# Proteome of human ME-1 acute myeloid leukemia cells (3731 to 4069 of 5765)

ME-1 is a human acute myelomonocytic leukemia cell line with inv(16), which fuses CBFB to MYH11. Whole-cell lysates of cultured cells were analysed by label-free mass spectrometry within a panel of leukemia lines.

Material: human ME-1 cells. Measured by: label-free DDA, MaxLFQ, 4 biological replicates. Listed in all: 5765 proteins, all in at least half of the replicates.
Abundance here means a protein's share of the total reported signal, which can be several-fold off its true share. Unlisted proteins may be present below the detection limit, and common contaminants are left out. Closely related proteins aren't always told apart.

  ATP2C1 (Calcium-transporting ATPase type 2C member 1) [P98194]; 19 ppm
  FAM210A (Protein FAM210A) [Q96ND0]; 19 ppm
  STX5 (Syntaxin-5) [Q13190]; 19 ppm
  RAB5A (Ras-related protein Rab-5A) [P20339]; 19 ppm
  INTS2 (Integrator complex subunit 2) [Q9H0H0]; 19 ppm
  PLD4 (5'-3' exonuclease PLD4) [Q96BZ4]; 19 ppm
  STX12 (Syntaxin-12) [Q86Y82]; 19 ppm
  KHDC4 (KH homology domain-containing protein 4) [Q7Z7F0]; 19 ppm
  COG7 (Conserved oligomeric Golgi complex subunit 7) [P83436]; 19 ppm
  GOLGA5 (Golgin subfamily A member 5) [Q8TBA6]; 19 ppm
  CFAP20 (Cilia- and flagella-associated protein 20) [Q9Y6A4]; 19 ppm
  BCS1L (Mitochondrial chaperone BCS1) [Q9Y276]; 19 ppm
  ZFP36L2 (mRNA decay activator protein ZFP36L2) [P47974]; 19 ppm
  LAMTOR2 (Ragulator complex protein LAMTOR2) [Q9Y2Q5]; 19 ppm
  OSBPL9 (Oxysterol-binding protein-related protein 9) [Q96SU4]; 19 ppm
  ISCU (Iron-sulfur cluster assembly enzyme ISCU) [Q9H1K1]; 19 ppm
  RBPJ (Recombining binding protein suppressor of hairless) [Q06330]; 19 ppm
  MCTP2 (Multiple C2 and transmembrane domain-containing protein 2) [Q6DN12]; 19 ppm
  GPN1 (GPN-loop GTPase 1) [Q9HCN4]; 19 ppm
  USP25 (Ubiquitin carboxyl-terminal hydrolase 25) [Q9UHP3]; 19 ppm
  SETD1A (Histone-lysine N-methyltransferase SETD1A) [O15047]; 19 ppm
  CDC16 (Cell division cycle protein 16 homolog) [Q13042]; 19 ppm
  SYVN1 (E3 ubiquitin-protein ligase synoviolin) [Q86TM6]; 19 ppm
  KDM5C (Lysine-specific demethylase 5C) [P41229]; 19 ppm
  PHF8 (Histone lysine demethylase PHF8) [Q9UPP1]; 19 ppm
  GGPS1 (Geranylgeranyl pyrophosphate synthase) [O95749]; 19 ppm
  BRPF1 (Peregrin) [P55201]; 19 ppm
  HECTD1 (E3 ubiquitin-protein ligase HECTD1) [Q9ULT8]; 19 ppm
  SLMAP (Sarcolemmal membrane-associated protein) [Q14BN4]; 19 ppm
  CNST (Consortin) [Q6PJW8]; 19 ppm
  TLE3 (Transducin-like enhancer protein 3) [Q04726]; 19 ppm
  ARRB2 (Beta-arrestin-2) [P32121]; 19 ppm
  EDEM3 (ER degradation-enhancing alpha-mannosidase-like protein 3) [Q9BZQ6]; 19 ppm
  COMMD4 (COMM domain-containing protein 4) [Q9H0A8]; 18 ppm
  SCAF1 (Splicing factor, arginine/serine-rich 19) [Q9H7N4]; 18 ppm
  RAB8B (Ras-related protein Rab-8B) [Q92930]; 18 ppm
  CCNL1 (Cyclin-L1) [Q9UK58]; 18 ppm
  DAXX (Death domain-associated protein 6) [Q9UER7]; 18 ppm
  NOP53 (Ribosome biogenesis protein NOP53) [Q9NZM5]; 18 ppm
  RASA1 (Ras GTPase-activating protein 1) [P20936]; 18 ppm
  MIER1 (Mesoderm induction early response protein 1) [Q8N108]; 18 ppm
  TAF6L (TAF6-like RNA polymerase II p300/CBP-associated factor-associated factor 65 kDa subunit 6L) [Q9Y6J9]; 18 ppm
  FLNC (Filamin-C) [Q14315]; 18 ppm
  LARP4 (La-related protein 4) [Q71RC2]; 18 ppm
  CYB5R4 (Cytochrome b5 reductase 4) [Q7L1T6]; 18 ppm
  CYTL1 (Cytokine-like protein 1) [Q9NRR1]; 18 ppm
  ACP3 (Prostatic acid phosphatase) [P15309]; 18 ppm
  MPZL1 (Myelin protein zero-like protein 1) [O95297]; 18 ppm
  GALC (Galactocerebrosidase) [P54803]; 18 ppm
  WDR89 (WD repeat-containing protein 89) [Q96FK6]; 18 ppm
  NR2C2AP (Nuclear receptor 2C2-associated protein) [Q86WQ0]; 18 ppm
  CHEK1 (Serine/threonine-protein kinase Chk1) [O14757]; 18 ppm
  ZFP91 (E3 ubiquitin-protein ligase ZFP91) [Q96JP5]; 18 ppm
  CEP131 (Centrosomal protein of 131 kDa) [Q9UPN4]; 18 ppm
  HDDC3 (Guanosine-3',5'-bis(diphosphate) 3'-pyrophosphohydrolase MESH1) [Q8N4P3]; 18 ppm
  CASP8 (Caspase-8) [Q14790]; 18 ppm
  ALG9 (Alpha-1,2-mannosyltransferase ALG9) [Q9H6U8]; 18 ppm
  LUC7L (Putative RNA-binding protein Luc7-like 1) [Q9NQ29]; 18 ppm
  CAPN7 (Calpain-7) [Q9Y6W3]; 18 ppm
  MRPS11 (Small ribosomal subunit protein uS11m) [P82912]; 18 ppm
  PIN4 (Peptidyl-prolyl cis-trans isomerase NIMA-interacting 4) [Q9Y237]; 18 ppm
  CBX8 (Chromobox protein homolog 8) [Q9HC52]; 18 ppm
  MTCH1 (Mitochondrial carrier homolog 1) [Q9NZJ7]; 18 ppm
  UBE2J1 (Ubiquitin-conjugating enzyme E2 J1) [Q9Y385]; 18 ppm
  SCRN2 (Secernin-2) [Q96FV2]; 18 ppm
  NDUFA3 (NADH dehydrogenase [ubiquinone] 1 alpha subcomplex subunit 3) [O95167]; 18 ppm
  TRIAP1 (TP53-regulated inhibitor of apoptosis 1) [O43715]; 18 ppm
  UBE2R2 (Ubiquitin-conjugating enzyme E2 R2) [Q712K3]; 18 ppm
  SPECC1 (Cytospin-B) [Q5M775]; 18 ppm
  MRPL21 (Large ribosomal subunit protein bL21m) [Q7Z2W9]; 18 ppm
  HELZ (Probable helicase with zinc finger domain) [P42694]; 18 ppm
  INTS10 (Integrator complex subunit 10) [Q9NVR2]; 18 ppm
  RPUSD4 (Pseudouridylate synthase RPUSD4, mitochondrial) [Q96CM3]; 18 ppm
  PDLIM2 (PDZ and LIM domain protein 2) [Q96JY6]; 18 ppm
  SCYL2 (SCY1-like protein 2) [Q6P3W7]; 18 ppm
  USP3 (Ubiquitin carboxyl-terminal hydrolase 3) [Q9Y6I4]; 18 ppm
  NME4 (Nucleoside diphosphate kinase, mitochondrial) [O00746]; 18 ppm
  HMGB3 (High mobility group protein B3) [O15347]; 18 ppm
  FANCD2 (Fanconi anemia group D2 protein) [Q9BXW9]; 18 ppm
  CTPS2 (CTP synthase 2) [Q9NRF8]; 18 ppm
  TMEM167A (Protein kish-A) [Q8TBQ9]; 18 ppm, found in 3 of 4
  MVK (Mevalonate kinase) [Q03426]; 18 ppm
  FBXO7 (F-box only protein 7) [Q9Y3I1]; 18 ppm
  SDE2 (Splicing regulator SDE2) [Q6IQ49]; 18 ppm
  ERI3 (ERI1 exoribonuclease 3) [O43414]; 18 ppm
  TNFAIP8L2 (Tumor necrosis factor alpha-induced protein 8-like protein 2) [Q6P589]; 18 ppm
  SMIM12 (Small integral membrane protein 12) [Q96EX1]; 18 ppm
  BLTP3A (Bridge-like lipid transfer protein family member 3A) [Q6BDS2]; 18 ppm
  FMR1 (Fragile X messenger ribonucleoprotein 1) [Q06787]; 18 ppm
  HAUS6 (HAUS augmin-like complex subunit 6) [Q7Z4H7]; 18 ppm
  MED14 (Mediator of RNA polymerase II transcription subunit 14) [O60244]; 18 ppm
  UBR2 (E3 ubiquitin-protein ligase UBR2) [Q8IWV8]; 18 ppm
  KHNYN (Protein KHNYN) [O15037]; 18 ppm
  POLR3B (DNA-directed RNA polymerase III subunit RPC2) [Q9NW08]; 18 ppm
  ANAPC5 (Anaphase-promoting complex subunit 5) [Q9UJX4]; 18 ppm
  POLR3E (DNA-directed RNA polymerase III subunit RPC5) [Q9NVU0]; 18 ppm
  MTMR6 (Phosphatidylinositol-3,5-bisphosphate 3-phosphatase MTMR6) [Q9Y217]; 17 ppm
  MRPL22 (Large ribosomal subunit protein uL22m) [Q9NWU5]; 17 ppm
  MLLT1 (Protein ENL) [Q03111]; 17 ppm
  SDCBP (Syntenin-1) [O00560]; 17 ppm
  WDR76 (WD repeat-containing protein 76) [Q9H967]; 17 ppm
  POLG (DNA polymerase subunit gamma-1) [P54098]; 17 ppm
  EXOSC2 (Exosome complex component RRP4) [Q13868]; 17 ppm
  DNAJC17 (DnaJ homolog subfamily C member 17) [Q9NVM6]; 17 ppm
  RUSF1 (RUS family member 1) [Q96GQ5]; 17 ppm
  NACC1 (Nucleus accumbens-associated protein 1) [Q96RE7]; 17 ppm
  THUMPD3 (tRNA (guanine(6)-N(2))-methyltransferase THUMP3) [Q9BV44]; 17 ppm
  PNPLA6 (Patatin-like phospholipase domain-containing protein 6) [Q8IY17]; 17 ppm
  RRAGC (Ras-related GTP-binding protein C) [Q9HB90]; 17 ppm
  OSBPL1A (Oxysterol-binding protein-related protein 1) [Q9BXW6]; 17 ppm
  GLRX (Glutaredoxin-1) [P35754]; 17 ppm
  IAH1 (Isoamyl acetate-hydrolyzing esterase 1 homolog) [Q2TAA2]; 17 ppm
  UBXN6 (UBX domain-containing protein 6) [Q9BZV1]; 17 ppm
  MTIF2 (Translation initiation factor IF-2, mitochondrial) [P46199]; 17 ppm
  CDKN2A/CDKN2B (Cyclin-dependent kinase inhibitor 2A) [P42771]; 17 ppm
  TXNL4A (Thioredoxin-like protein 4A) [P83876]; 17 ppm
  MCAT (Malonyl-CoA-acyl carrier protein transacylase, mitochondrial) [Q8IVS2]; 17 ppm
  G6PC3 (Glucose-6-phosphatase 3) [Q9BUM1]; 17 ppm, found in 3 of 4
  BLOC1S5 (Biogenesis of lysosome-related organelles complex 1 subunit 5) [Q8TDH9]; 17 ppm
  MIF4GD (MIF4G domain-containing protein) [A9UHW6]; 17 ppm
  PIK3AP1 (Phosphoinositide 3-kinase adapter protein 1) [Q6ZUJ8]; 17 ppm
  MSTO1 (Protein misato homolog 1) [Q9BUK6]; 17 ppm
  STAT2 (Signal transducer and activator of transcription 2) [P52630]; 17 ppm
  TYROBP (TYRO protein tyrosine kinase-binding protein) [O43914]; 17 ppm
  PHF20L1 (PHD finger protein 20-like protein 1) [A8MW92]; 17 ppm, found in 3 of 4
  AKAP13 (A-kinase anchor protein 13) [Q12802]; 17 ppm
  ORC5 (Origin recognition complex subunit 5) [O43913]; 17 ppm
  MNAT1 (CDK-activating kinase assembly factor MAT1) [P51948]; 17 ppm
  BST2 (Bone marrow stromal antigen 2) [Q10589]; 17 ppm, found in 3 of 4
  OPA3 (Optic atrophy 3 protein) [Q9H6K4]; 17 ppm
  FKBPL (FK506-binding protein-like) [Q9UIM3]; 17 ppm
  GGT1 (Glutathione hydrolase 1 proenzyme) [P19440]; 17 ppm
  RSBN1 (Lysine-specific demethylase 9) [Q5VWQ0]; 17 ppm
  SLU7 (Pre-mRNA-splicing factor SLU7) [O95391]; 17 ppm
  COQ7 (NADPH-dependent 3-demethoxyubiquinone 3-hydroxylase, mitochondrial) [Q99807]; 17 ppm
  ACAD10 (Acyl-CoA dehydrogenase family member 10) [Q6JQN1]; 17 ppm
  DCTN6 (Dynactin subunit 6) [O00399]; 17 ppm
  CARD9 (Caspase recruitment domain-containing protein 9) [Q9H257]; 17 ppm
  ACOT8 (Acyl-coenzyme A thioesterase 8) [O14734]; 17 ppm
  RNF123 (E3 ubiquitin-protein ligase RNF123) [Q5XPI4]; 17 ppm
  NMRAL1 (NmrA-like family domain-containing protein 1) [Q9HBL8]; 17 ppm
  CDAN1 (Codanin-1) [Q8IWY9]; 17 ppm
  PRORP (Mitochondrial ribonuclease P catalytic subunit) [O15091]; 17 ppm
  SP1 (Transcription factor Sp1) [P08047]; 17 ppm
  NUDT4 (Diphosphoinositol polyphosphate phosphohydrolase 2) [Q9NZJ9]; 17 ppm
  RCSD1 (CapZ-interacting protein) [Q6JBY9]; 17 ppm
  BET1 (BET1 homolog) [O15155]; 17 ppm
  MRM3 (rRNA methyltransferase 3, mitochondrial) [Q9HC36]; 17 ppm
  FARS2 (Phenylalanine--tRNA ligase, mitochondrial) [O95363]; 17 ppm
  ARRDC1 (Arrestin domain-containing protein 1) [Q8N5I2]; 17 ppm
  AKT1 (RAC-alpha serine/threonine-protein kinase) [P31749]; 17 ppm
  S100A6 (Protein S100-A6) [P06703]; 17 ppm
  UVRAG (UV radiation resistance-associated gene protein) [Q9P2Y5]; 17 ppm
  ABR (Active breakpoint cluster region-related protein) [Q12979]; 17 ppm, found in 3 of 4
  LAMTOR4 (Ragulator complex protein LAMTOR4) [Q0VGL1]; 17 ppm
  NUDT19 (Acyl-coenzyme A diphosphatase NUDT19) [A8MXV4]; 17 ppm
  CIB1 (Calcium and integrin-binding protein 1) [Q99828]; 17 ppm
  RNF31 (E3 ubiquitin-protein ligase RNF31) [Q96EP0]; 17 ppm
  ASCC1 (Activating signal cointegrator 1 complex subunit 1) [Q8N9N2]; 17 ppm
  TCF3 (Transcription factor E2-alpha) [P15923]; 17 ppm
  FAM98A (Protein FAM98A) [Q8NCA5]; 17 ppm
  TSC2 (Tuberin) [P49815]; 17 ppm, found in 3 of 4
  GALT (Galactose-1-phosphate uridylyltransferase) [P07902]; 17 ppm
  LCMT1 (Leucine carboxyl methyltransferase 1) [Q9UIC8]; 17 ppm
  TMEM179B (Transmembrane protein 179B) [Q7Z7N9]; 17 ppm
  BUB1 (Mitotic checkpoint serine/threonine-protein kinase BUB1) [O43683]; 17 ppm, found in 3 of 4
  NCEH1 (Neutral cholesterol ester hydrolase 1) [Q6PIU2]; 17 ppm
  ALKBH5 (RNA demethylase ALKBH5) [Q6P6C2]; 17 ppm
  OXR1 (Oxidation resistance protein 1) [Q8N573]; 17 ppm
  GAMT (Guanidinoacetate N-methyltransferase) [Q14353]; 17 ppm
  HDAC3 (Histone deacetylase 3) [O15379]; 17 ppm
  C2CD5 (C2 domain-containing protein 5) [Q86YS7]; 17 ppm
  ATL1 (Atlastin-1) [Q8WXF7]; 17 ppm
  TBC1D10C (Carabin) [Q8IV04]; 17 ppm
  PBX2 (Pre-B-cell leukemia transcription factor 2) [P40425]; 17 ppm
  AGO1 (Protein argonaute-1) [Q9UL18]; 17 ppm
  UNC93B1 (Protein unc-93 homolog B1) [Q9H1C4]; 17 ppm
  FOXJ3 (Forkhead box protein J3) [Q9UPW0]; 17 ppm
  DDX31 (ATP-dependent DNA helicase DDX31) [Q9H8H2]; 17 ppm
  NCBP2 (Nuclear cap-binding protein subunit 2) [P52298]; 17 ppm
  PPP1R21 (Protein phosphatase 1 regulatory subunit 21) [Q6ZMI0]; 17 ppm
  MRM1 (rRNA methyltransferase 1, mitochondrial) [Q6IN84]; 17 ppm
  GRK6 (G protein-coupled receptor kinase 6) [P43250]; 17 ppm
  HEATR3 (HEAT repeat-containing protein 3) [Q7Z4Q2]; 17 ppm
  PTMS (Parathymosin) [P20962]; 17 ppm
  TMEM205 (Transmembrane protein 205) [Q6UW68]; 17 ppm
  XRCC4 (DNA repair protein XRCC4) [Q13426]; 17 ppm
  ZNF574 (Zinc finger protein 574) [Q6ZN55]; 17 ppm
  OGA (Protein O-GlcNAcase) [O60502]; 17 ppm
  PPOX (Protoporphyrinogen oxidase) [P50336]; 17 ppm
  DNAJC10 (DnaJ homolog subfamily C member 10) [Q8IXB1]; 16 ppm
  ZNF146 (Zinc finger protein OZF) [Q15072]; 16 ppm
  RMDN1 (Regulator of microtubule dynamics protein 1) [Q96DB5]; 16 ppm
  DNAAF10 (Dynein axonemal assembly factor 10) [Q96MX6]; 16 ppm
  TIMM23/TIMM23B (Mitochondrial import inner membrane translocase subunit Tim23) [O14925]; 16 ppm
  TDP2 (Tyrosyl-DNA phosphodiesterase 2) [O95551]; 16 ppm
  PEA15 (Astrocytic phosphoprotein PEA-15) [Q15121]; 16 ppm
  ACAP2 (Arf-GAP with coiled-coil, ANK repeat and PH domain-containing protein 2) [Q15057]; 16 ppm
  TREX1 (Three-prime repair exonuclease 1) [Q9NSU2]; 16 ppm
  EPG5 (Ectopic P granules protein 5 homolog) [Q9HCE0]; 16 ppm
  CST3 (Cystatin-C) [P01034]; 16 ppm
  SYF2 (Pre-mRNA-splicing factor SYF2) [O95926]; 16 ppm
  VTI1B (Vesicle transport through interaction with t-SNAREs homolog 1B) [Q9UEU0]; 16 ppm
  ZNHIT2 (Zinc finger HIT domain-containing protein 2) [Q9UHR6]; 16 ppm
  RCOR3 (REST corepressor 3) [Q9P2K3]; 16 ppm
  TTC19 (Tetratricopeptide repeat protein 19, mitochondrial) [Q6DKK2]; 16 ppm
  IER3IP1 (Immediate early response 3-interacting protein 1) [Q9Y5U9]; 16 ppm
  ERAL1 (GTPase Era, mitochondrial) [O75616]; 16 ppm
  LRRC58 (Leucine-rich repeat-containing protein 58) [Q96CX6]; 16 ppm
  INTS11 (Integrator complex subunit 11) [Q5TA45]; 16 ppm
  SNTB1 (Beta-1-syntrophin) [Q13884]; 16 ppm
  ARHGAP18 (Rho GTPase-activating protein 18) [Q8N392]; 16 ppm
  STX8 (Syntaxin-8) [Q9UNK0]; 16 ppm
  POLA1 (DNA polymerase alpha catalytic subunit) [P09884]; 16 ppm
  FNBP4 (Formin-binding protein 4) [Q8N3X1]; 16 ppm
  CLCN7 (H(+)/Cl(-) exchange transporter 7) [P51798]; 16 ppm
  TMT1A (Thiol S-methyltransferase TMT1A) [Q9H8H3]; 16 ppm
  TBC1D13 (TBC1 domain family member 13) [Q9NVG8]; 16 ppm
  INTS12 (Integrator complex subunit 12) [Q96CB8]; 16 ppm
  RAMAC (RNA guanine-N7 methyltransferase activating subunit) [Q9BTL3]; 16 ppm
  RINT1 (RAD50-interacting protein 1) [Q6NUQ1]; 16 ppm
  FOXRED1 (FAD-dependent oxidoreductase domain-containing protein 1) [Q96CU9]; 16 ppm
  RILPL2 (RILP-like protein 2) [Q969X0]; 16 ppm
  SPAST (Spastin) [Q9UBP0]; 16 ppm
  TMEM68 (DGAT1/2-independent enzyme synthesizing storage lipids) [Q96MH6]; 16 ppm
  TEX2 (Testis-expressed protein 2) [Q8IWB9]; 16 ppm
  ZBTB7A (Zinc finger and BTB domain-containing protein 7A) [O95365]; 16 ppm
  STK32C (Serine/threonine-protein kinase 32C) [Q86UX6]; 16 ppm
  HAUS1 (HAUS augmin-like complex subunit 1) [Q96CS2]; 16 ppm
  DDX60 (Probable ATP-dependent RNA helicase DDX60) [Q8IY21]; 16 ppm
  SLC39A10 (Zinc transporter ZIP10) [Q9ULF5]; 16 ppm
  CHMP4A (Charged multivesicular body protein 4a) [Q9BY43]; 16 ppm
  ERCC5 (DNA excision repair protein ERCC-5) [P28715]; 16 ppm
  ARSB (Arylsulfatase B) [P15848]; 16 ppm
  MYLK (Myosin light chain kinase, smooth muscle) [Q15746]; 16 ppm
  ZNF787 (Zinc finger protein 787) [Q6DD87]; 16 ppm
  MFF (Mitochondrial fission factor) [Q9GZY8]; 16 ppm
  CASP6 (Caspase-6) [P55212]; 16 ppm
  DECR2 (Peroxisomal 2,4-dienoyl-CoA reductase [(3E)-enoyl-CoA-producing]) [Q9NUI1]; 16 ppm
  COG1 (Conserved oligomeric Golgi complex subunit 1) [Q8WTW3]; 16 ppm
  COX20 (Cytochrome c oxidase assembly protein COX20, mitochondrial) [Q5RI15]; 16 ppm
  NCOA7 (Nuclear receptor coactivator 7) [Q8NI08]; 16 ppm
  RPUSD3 (Mitochondrial mRNA pseudouridine synthase RPUSD3) [Q6P087]; 16 ppm
  ATE1 (Arginyl-tRNA--protein transferase 1) [O95260]; 16 ppm
  RSRC2 (Arginine/serine-rich coiled-coil protein 2) [Q7L4I2]; 16 ppm
  CHMP5 (Charged multivesicular body protein 5) [Q9NZZ3]; 16 ppm
  SLC33A1 (Acetyl-coenzyme A transporter 1) [O00400]; 16 ppm
  ERLEC1 (Endoplasmic reticulum lectin 1) [Q96DZ1]; 16 ppm
  EHMT2 (Histone-lysine N-methyltransferase EHMT2) [Q96KQ7]; 16 ppm
  RPP38 (Ribonuclease P protein subunit p38) [P78345]; 16 ppm
  PCBD1 (Pterin-4-alpha-carbinolamine dehydratase) [P61457]; 16 ppm, found in 3 of 4
  RIMOC1 (RAB7A-interacting MON1-CCZ1 complex subunit 1) [A6NDU8]; 16 ppm
  CDK13 (Cyclin-dependent kinase 13) [Q14004]; 16 ppm
  ELL (RNA polymerase II elongation factor ELL) [P55199]; 16 ppm
  POU2F1 (POU domain, class 2, transcription factor 1) [P14859]; 16 ppm
  TMEM65 (Transmembrane protein 65) [Q6PI78]; 16 ppm
  MRPS33 (Small ribosomal subunit protein mS33) [Q9Y291]; 16 ppm
  SMG8 (Nonsense-mediated mRNA decay factor SMG8) [Q8ND04]; 16 ppm
  BAG4 (BAG family molecular chaperone regulator 4) [O95429]; 16 ppm
  TMBIM6 (Bax inhibitor 1) [P55061]; 16 ppm
  METTL1 (tRNA (guanine-N(7)-)-methyltransferase) [Q9UBP6]; 16 ppm
  SMAP1 (Stromal membrane-associated protein 1) [Q8IYB5]; 16 ppm
  GTPBP6 (Putative GTP-binding protein 6) [O43824]; 16 ppm
  NCBP3 (Nuclear cap-binding protein subunit 3) [Q53F19]; 16 ppm
  METTL16 (RNA N(6)-adenosine-methyltransferase METTL16) [Q86W50]; 16 ppm
  JAK1 (Tyrosine-protein kinase JAK1) [P23458]; 16 ppm
  GTF2H2/GTF2H2C (General transcription factor IIH subunit 2) [Q13888]; 16 ppm
  FOXP1 (Forkhead box protein P1) [Q9H334]; 16 ppm
  PDK3 ([Pyruvate dehydrogenase (acetyl-transferring)] kinase isozyme 3, mitochondrial) [Q15120]; 16 ppm, found in 3 of 4
  ADAM17 (Disintegrin and metalloproteinase domain-containing protein 17) [P78536]; 16 ppm
  GOLGA4 (Golgin subfamily A member 4) [Q13439]; 16 ppm
  SCLY (Selenocysteine lyase) [Q96I15]; 16 ppm
  RBIS (Ribosomal biogenesis factor) [Q8N0T1]; 16 ppm
  RFX1 (MHC class II regulatory factor RFX1) [P22670]; 15 ppm
  CHRAC1 (Chromatin accessibility complex protein 1) [Q9NRG0]; 15 ppm
  BRD7 (Bromodomain-containing protein 7) [Q9NPI1]; 15 ppm
  STEAP3 (Metalloreductase STEAP3) [Q658P3]; 15 ppm
  CBX2 (Chromobox protein homolog 2) [Q14781]; 15 ppm
  GUK1 (Guanylate kinase) [Q16774]; 15 ppm
  LPCAT4 (Lysophospholipid acyltransferase LPCAT4) [Q643R3]; 15 ppm
  VPS37A (Vacuolar protein sorting-associated protein 37A) [Q8NEZ2]; 15 ppm
  ARFGAP3 (ADP-ribosylation factor GTPase-activating protein 3) [Q9NP61]; 15 ppm
  UBAC2 (Ubiquitin-associated domain-containing protein 2) [Q8NBM4]; 15 ppm
  ZNF830 (Zinc finger protein 830) [Q96NB3]; 15 ppm
  UNK (RING finger protein unkempt homolog) [Q9C0B0]; 15 ppm
  CDK7 (Cyclin-dependent kinase 7) [P50613]; 15 ppm
  HDAC7 (Histone deacetylase 7) [Q8WUI4]; 15 ppm
  FXYD5 (FXYD domain-containing ion transport regulator 5) [Q96DB9]; 15 ppm
  SLX9 (Ribosome biogenesis protein SLX9 homolog) [Q9NSI2]; 15 ppm
  PTPRE (Receptor-type tyrosine-protein phosphatase epsilon) [P23469]; 15 ppm
  SLC12A2 (Solute carrier family 12 member 2) [P55011]; 15 ppm
  MYH11 (Myosin-11) [P35749]; 15 ppm
  ZFAND6 (AN1-type zinc finger protein 6) [Q6FIF0]; 15 ppm
  ABT1 (Activator of basal transcription 1) [Q9ULW3]; 15 ppm
  RXRB (Retinoic acid receptor RXR-beta) [P28702]; 15 ppm
  NDUFB8 (NADH dehydrogenase [ubiquinone] 1 beta subcomplex subunit 8, mitochondrial) [O95169]; 15 ppm
  SMARCAL1 (SWI/SNF-related matrix-associated actin-dependent regulator of chromatin subfamily A-like protein 1) [Q9NZC9]; 15 ppm
  SOS1 (Son of sevenless homolog 1) [Q07889]; 15 ppm
  NELFE (Negative elongation factor E) [P18615]; 15 ppm
  CRIP1 (Cysteine-rich protein 1) [P50238]; 15 ppm
  Mgu (Uroporphyrinogen-III synthase) [P10746]; 15 ppm
  MYD88 (Myeloid differentiation primary response protein MyD88) [Q99836]; 15 ppm
  RAD18 (E3 ubiquitin-protein ligase RAD18) [Q9NS91]; 15 ppm
  SNX17 (Sorting nexin-17) [Q15036]; 15 ppm
  PHF14 (PHD finger protein 14) [O94880]; 15 ppm
  PPP2R5A (Serine/threonine-protein phosphatase 2A 56 kDa regulatory subunit alpha isoform) [Q15172]; 15 ppm
  CCZ1/CCZ1B (Vacuolar fusion protein CCZ1 homolog) [P86791]; 15 ppm
  ANKMY2 (Ankyrin repeat and MYND domain-containing protein 2) [Q8IV38]; 15 ppm
  GM2A (Ganglioside GM2 activator) [P17900]; 15 ppm
  MMGT1 (ER membrane protein complex subunit 5) [Q8N4V1]; 15 ppm
  POLR3C (DNA-directed RNA polymerase III subunit RPC3) [Q9BUI4]; 15 ppm
  SLC25A40 (Mitochondrial glutathione transporter SLC25A40) [Q8TBP6]; 15 ppm
  ACYP2 (Acylphosphatase-2) [P14621]; 15 ppm
  ABLIM1 (Actin-binding LIM protein 1) [O14639]; 15 ppm, found in 2 of 4
  UBR1 (E3 ubiquitin-protein ligase UBR1) [Q8IWV7]; 15 ppm
  TMEM38B (Trimeric intracellular cation channel type B) [Q9NVV0]; 15 ppm
  GGA2 (ADP-ribosylation factor-binding protein GGA2) [Q9UJY4]; 15 ppm
  APTX (Aprataxin) [Q7Z2E3]; 15 ppm
  SETD2 (Histone-lysine N-methyltransferase SETD2) [Q9BYW2]; 15 ppm
  MPC1 (Mitochondrial pyruvate carrier 1) [Q9Y5U8]; 15 ppm, found in 3 of 4
  PSD4 (PH and SEC7 domain-containing protein 4) [Q8NDX1]; 15 ppm
  GEMIN2 (Gem-associated protein 2) [O14893]; 15 ppm
  SUN1 (SUN domain-containing protein 1) [O94901]; 15 ppm
  TUBGCP4 (Gamma-tubulin complex component 4) [Q9UGJ1]; 15 ppm
  FKBP15 (FK506-binding protein 15) [Q5T1M5]; 15 ppm
  PI4KB (Phosphatidylinositol 4-kinase beta) [Q9UBF8]; 15 ppm
  RAPGEF6 (Rap guanine nucleotide exchange factor 6) [Q8TEU7]; 15 ppm
  PPP6R2 (Serine/threonine-protein phosphatase 6 regulatory subunit 2) [O75170]; 15 ppm
  HYCC1 (Hyccin) [Q9BYI3]; 15 ppm
  CHMP1B (Charged multivesicular body protein 1b) [Q7LBR1]; 15 ppm
  STRIP1 (Striatin-interacting protein 1) [Q5VSL9]; 15 ppm
  MORF4L2 (Mortality factor 4-like protein 2) [Q15014]; 15 ppm
  TBC1D2B (TBC1 domain family member 2B) [Q9UPU7]; 15 ppm
  FASTKD2 (FAST kinase domain-containing protein 2, mitochondrial) [Q9NYY8]; 15 ppm
  TMEM160 (Transmembrane protein 160) [Q9NX00]; 15 ppm
  UBR3 (E3 ubiquitin-protein ligase UBR3) [Q6ZT12]; 15 ppm
  BRD1 (Bromodomain-containing protein 1) [O95696]; 15 ppm
  SCAMP4 (Secretory carrier-associated membrane protein 4) [Q969E2]; 15 ppm
  PNISR (Arginine/serine-rich protein PNISR) [Q8TF01]; 15 ppm